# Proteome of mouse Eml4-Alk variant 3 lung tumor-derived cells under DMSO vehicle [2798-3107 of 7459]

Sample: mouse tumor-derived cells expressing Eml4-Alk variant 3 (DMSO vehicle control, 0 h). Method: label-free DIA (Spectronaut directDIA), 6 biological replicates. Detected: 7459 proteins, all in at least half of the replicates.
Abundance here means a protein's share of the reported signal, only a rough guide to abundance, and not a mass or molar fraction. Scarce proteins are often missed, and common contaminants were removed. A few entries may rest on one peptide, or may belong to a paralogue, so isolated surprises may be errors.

symbol	accession	amount (ppm)	seen_in
Pawr	Q925B0	33	6/6
Polr1d	Q9D1M1	33	6/6
QNG1	G3X8U3	33	6/6
Lage3	Q9CR70	33	6/6
Taf12	Q8VE65	33	6/6
Ostc	Q78XF5	33	6/6
Scamp2	Q9ERN0	33	6/6
Thumpd3	P97770	33	6/6
Commd9	Q8K2Q0	33	6/6
Gins4	Q99LZ3	33	6/6
Mical2	Q8BML1	33	6/6
Atp6v1c1	Q9Z1G3	33	6/6
Ndufb6	Q3UIU2	33	6/6
Nfyc	P70353	33	6/6
Pold3	Q9EQ28	33	6/6
Pnkp	Q9JLV6	33	6/6
Gigyf2	Q6Y7W8	33	6/6
Mrps24	Q9CQV5	33	6/6
Tmem87a	Q8BXN9	33	6/6
Thyn1	Q91YJ3	33	6/6
Slc35a4	A0A087WQH8	33	6/6
Pdlim2	Q8R1G6	33	6/6
Ndufs5	Q99LY9	33	6/6
Fpgs	P48760	33	6/6
LRWD1	Q8BUI3	33	6/6
Tbl1xr1	Q8BHJ5	33	6/6
Cpne3	Q8BT60	33	6/6
Rela	Q04207	33	6/6
Setd3	Q91WC0	33	6/6
Nkap	Q9D0F4	33	6/6
Dnajc24	Q91ZF0	33	6/6
Exoc3	Q6KAR6	33	6/6
Oxa1l	Q8BGA9	33	6/6
Hibadh	Q99L13	33	6/6
Ranbp9	P69566	33	6/6
Ergic3	Q9CQE7	33	6/6
Helz2	A2AS03	33	6/6
Scyl1	Q9EQC5	33	6/6
Nol11	Q8BJW5	33	6/6
Cnot3	Q8K0V4	33	6/6
Heatr1	G3X9B1	33	6/6
Mrpl2	Q9D773	33	6/6
Nacc1	Q7TSZ8	33	6/6
H2-D1	P01899	33	6/6
Kdm3a	Q6PCM1	33	6/6
Kbtbd4	Q8R179	32	6/6
Dctn6	Q9WUB4	32	6/6
Gatad2a	Q8CHY6	32	6/6
Pdcd11	Q6NS46	32	6/6
Herc4	Q6PAV2	32	6/6
Limd1	Q9QXD8	32	6/6
Gusb	P12265	32	6/6
Gcdh	Q60759	32	6/6
H6pd	Q8CFX1	32	6/6
Nmd3	Q99L48	32	6/6
Ifi203	O35368	32	6/6
Acsf2	Q8VCW8	32	6/6
Sart1	Q9Z315	32	6/6
Rbms2	Q8VC70	32	6/6
Pold2	O35654	32	6/6
Uevld	Q3U1V6	32	6/6
Man2a1	P27046	32	6/6
Spag9	Q58A65	32	6/6
Ndufab1	Q9CR21	32	6/6
Serpinb6b	O08804	32	6/6
Eef1akmt4	P0DPE0	32	6/6
Tmem176a	Q9DCS1	32	6/6
Atg3	Q9CPX6	32	6/6
Yipf4	Q8C407	32	6/6
Abcg2	Q7TMS5	32	6/6
Parva	Q9EPC1	32	6/6
Arhgef40	Q3UPH7	32	6/6
Mbd2	Q9Z2E1	32	6/6
Timm8a1	Q9WVA2	32	6/6
Eci2	Q9WUR2	32	6/6
Fth1	P09528	32	6/6
Htatsf1	Q8BGC0	32	6/6
Ppp1r8	Q8R3G1	32	6/6
Adam10	O35598	32	6/6
Sbno1	Q689Z5	32	6/6
Btf3l4	Q9CQH7	32	6/6
Mgst3	Q9CPU4	32	6/6
Serf2	P84102	32	6/6
Diablo	Q9JIQ3	32	6/6
Parn	Q8VDG3	32	6/6
Itgav	P43406	32	6/6
Mlf2	Q99KX1	32	6/6
Fmnl3	Q6ZPF4	32	6/6
Pdzd4	Q9QY39	32	6/6
Plce1	Q8K4S1	32	6/6
Npepl1	Q6NSR8	32	6/6
Abcd3	P55096	32	6/6
Mtfr1l	Q9CWE0	32	6/6
Fmnl2	A2APV2	32	6/6
Rabggtb	P53612	32	6/6
Pgpep1	Q9ESW8	32	6/6
Ppil4	Q9CXG3	31	6/6
Foxk1	P42128	31	6/6
Thoc7	Q7TMY4	31	6/6
Serpinb9	O08797	31	6/6
Map4k4	A0A0A6YW53	31	6/6
Gla	P51569	31	6/6
Smpd4	Q6ZPR5	31	6/6
Glyr1	D3YYT1	31	6/6
Scamp4	Q9JKV5	31	6/6
Wdr91	Q7TMQ7	31	6/6
Brox	Q8K2Q7	31	6/6
Ivns1abp	Q920Q8	31	6/6
Agl	F8VPN4	31	6/6
Stam	P70297	31	6/6
Rdh10	Q8VCH7	31	6/6
Ube2e3	P52483	31	6/6
Cnot11	Q9CWN7	31	6/6
Gins2	Q9D600	31	6/6
Shoc2	O88520	31	6/6
Abcf3	Q8K268	31	6/6
Anxa10	Q9QZ10	31	6/6
Unc119	Q9Z2R6	31	6/6
Cep170	Q6A065	31	6/6
Grcc10	O35127	31	6/6
Rnf2	Q9CQJ4	31	6/6
Micos13	Q8R404	31	6/6
Gbe1	Q9D6Y9	31	6/6
Eed	Q921E6	31	6/6
Prkci	Q62074	31	6/6
Mapk9	Q9WTU6	31	6/6
Lrrfip2	A0A0G2JEP4	31	6/6
Eef1e1	Q9D1M4	31	6/6
Rps6ka4	Q9Z2B9	31	6/6
Apbb2	Q9DBR4	31	6/6
Tubgcp2	Q921G8	31	6/6
Mmgt1	Q8K273	31	6/6
Trip6	Q9Z1Y4	31	6/6
Ccnh	Q61458	31	6/6
Ogfr	Q99PG2	31	6/6
Eps15	P42567	31	6/6
Dag1	Q62165	31	6/6
Fignl1	Q8BPY9	31	6/6
Cisd1	Q91WS0	31	6/6
Lzic	Q8K3C3	31	6/6
Ankrd28	Q505D1	31	6/6
Wdr3	Q8BHB4	31	6/6
Spcs1	A0A2I3BRW0	31	6/6
Ppm1b	P36993	31	6/6
Ndufa3	Q9CQ91	31	6/6
Comtd1	Q8BIG7	31	6/6
Gsdme	Q9Z2D3	31	6/6
Hnrnpr	Q8VHM5	31	6/6
Col4a2	P08122	31	6/6
Bcl2l13	P59017	31	6/6
Osbp	Q3B7Z2	31	6/6
Dcaf7	P61963	31	6/6
Aox1	G3X8P9	31	6/6
Med19	Q8C1S0	31	6/6
Naxd	Q9CZ42	31	6/6
Gfm2	Q8R2Q4	31	6/6
C1d	O35473	31	6/6
Gpaa1	Q9WTK3	31	6/6
Sbf1	Q6ZPE2	31	6/6
Cltb	Q6IRU5	31	6/6
Utp20	Q5XG71	31	6/6
Rpp40	Q8R1F9	31	6/6
Hectd1	F8WIE5	31	6/6
Bckdk	O55028	31	6/6
Lcmt1	A0A0U1RNF2	31	6/6
Ipo8	Q7TMY7	30	6/6
Rab8a	P55258	30	6/6
Slc5a3	Q9JKZ2	30	6/6
Tnpo3	Q6P2B1	30	6/6
Pogz	Q8BZH4	30	6/6
Napg	Q9CWZ7	30	6/6
Clpb	Q60649	30	6/6
Dock1	Q8BUR4	30	6/6
Sntb2	Q61235	30	6/6
Celf2	V9GX43	30	6/6
Ctr9	Q62018	30	6/6
Cdc16	Q8R349	30	6/6
Wiz	F6ZBR8	30	6/6
Qsox1	Q8BND5	30	6/6
Erap1	Q9EQH2	30	6/6
Ogfod3	Q9D136	30	6/6
Spcs2	Q9CYN2	30	6/6
Mettl26	Q9DCS2	30	6/6
Dennd10	Q9D8N2	30	6/6
Ube2s	Q921J4	30	6/6
Mea1	Q64327	30	6/6
Wbp2	P97765	30	6/6
Sparc	P07214	30	6/6
Tbl3	Q8C4J7	30	6/6
Dlgap5	Q8K4R9	30	6/6
Chek1	O35280	30	6/6
Nubp1	Q9R060	30	6/6
Vkorc1l1	Q6TEK5	30	6/6
Ppp6r1	Q7TSI3	30	6/6
Cyb5r1	Q9DB73	30	6/6
Osbpl3	D3Z194	30	6/6
Rsrc2	S4R2L4	30	6/6
Tp53bp2	Q8CG79	30	6/6
Atp6v0a1	Q9Z1G4	30	6/6
Enah	E9QKR1	30	6/6
Dhx38	Q80X98	30	6/6
Plekha6	Q7TQG1	30	6/6
Abcb7	Q61102	30	6/6
Steap3	Q8CI59	30	6/6
Luc7l2	Q7TNC4	30	6/6
Ppox	P51175	30	6/6
Trim25	Q61510	30	6/6
Thada	A8C756	30	6/6
Ndufa2	Q9CQ75	30	6/6
Dnph1	Q80VJ3	30	6/6
Mrpl55	Q9CZ83	30	6/6
Stx5	Q8K1E0	30	6/6
Dap	Q91XC8	30	6/6
Sh3glb2	Q8R3V5	30	6/6
Pik3r2	O08908	30	6/6
Klhl9	Q6ZPT1	30	6/6
Mettl2	Q8BMK1	30	6/6
Creg1	O88668	30	6/6
Syngr2	O55101	30	6/6
Gpkow	Q56A08	30	6/6
Pcolce	Q61398	30	6/6
Xpo7	Q9EPK7	30	6/6
Mycbp	Q9EQS3	29	6/6
Hmmr	Q00547	29	6/6
Ncam1	P13595	29	6/6
Spc24	Q9D083	29	6/6
Kif20b	Q80WE4	29	6/6
Wdr36	Q3TA68	29	6/6
Osgep	Q8BWU5	29	6/6
Zwilch	G3X9Z0	29	6/6
Ndufa9	Q9DC69	29	6/6
Sar1b	Q9CQC9	29	6/6
Eml4	Q3UMY5	29	6/6
Zfyve19	Q9DAZ9	29	6/6
Kif22	Q3V300	29	6/6
Ripk1	Q60855	29	6/6
Pten	O08586	29	6/6
Stk4	Q9JI11	29	6/6
Trim16	Q99PP9	29	6/6
Cdk9	Q99J95	29	6/6
Ssu72	Q9CY97	29	6/6
Upf3b	Q3ULL6	29	6/6
Magohb	A0A023T778	29	6/6
Lbh	Q9CX60	29	6/6
Ppp4r3a	E9Q481	29	6/6
Nploc4	P60670	29	6/6
Ehmt1	Q5DW34	29	6/6
Prkab1	Q9R078	29	6/6
Rprd1b	Q9CSU0	29	6/6
Golt1b	Q9CR60	29	6/6
Chm	A2AD03	29	6/6
Dst	S4R1P5	29	6/6
Orc2	Q60862	29	6/6
Lrpap1	P55302	29	6/6
Mms19	Q9D071	29	6/6
Sec24a	Q3U2P1	29	6/6
Limd2	Q8BGB5	29	6/6
Rgl3	Q3UYI5	29	6/6
Ppp1r10	Q80W00	29	6/6
Dctpp1	Q9QY93	29	6/6
Auh	Q9JLZ3	29	6/6
Minpp1	Q9Z2L6	29	6/6
Tma7	Q8K003	29	6/6
Wdr74	Q8VCG3	29	6/6
Smg5	Q6ZPY2	29	6/6
Aga	Q64191	29	5/6
Wdr26	A0A494BB75	29	6/6
Slc4a7	F8VQC9	29	6/6
Tbcd	Q8BYA0	29	6/6
Clasp2	Q8BRT1	29	6/6
Bag1	Q60739	29	6/6
Golga2	Q921M4	29	6/6
Papola	Q61183	29	6/6
Gatd1	Q8BFQ8	29	6/6
Aurka	P97477	29	6/6
Mrps33	Q9D2R8	29	6/6
Mcts1	Q9DB27	29	6/6
Timm22	Q9CQ85	29	6/6
Anapc2	Q8BZQ7	29	6/6
Ddrgk1	Q80WW9	29	6/6
Rilpl2	Q99LE1	29	6/6
Coq9	Q8K1Z0	29	6/6
Taok2	Q6ZQ29	29	6/6
Eif2s3y	Q9Z0N2	29	6/6
Gtf2b	P62915	29	6/6
Mindy1	Q76LS9	29	6/6
Kti12	Q9D1R2	29	6/6
Vps26c	O35075	28	6/6
Nup62	Q63850	28	6/6
Timm17b	Q9Z0V7	28	6/6
Plscr3	Q9JIZ9	28	6/6
Trappc2l	Q9JME7	28	6/6
Ttk	P35761	28	6/6
Tmem123	Q91Z22	28	6/6
Gpn3	Q9D3W4	28	6/6
Rabep2	Q91WG2	28	6/6
Tollip	Q9QZ06	28	6/6
Snrpc	Q62241	28	6/6
Mrpl28	Q9D1B9	28	6/6
Ptpra	Q91V35	28	6/6
Sdad1	Q80UZ2	28	6/6
Rassf6	Q80UQ2	28	6/6
Vps4a	Q8VEJ9	28	6/6
Copg2	Q9QXK3	28	6/6
Fbxo6	Q9QZN4	28	6/6
Alg2	Q9DBE8	28	6/6
Kct2	Q8K201	28	6/6
Fem1al/Fem1aa	Q8C0T1	28	3/6
Ubl3	Q9Z2M6	28	6/6
Mecr	Q9DCS3	28	6/6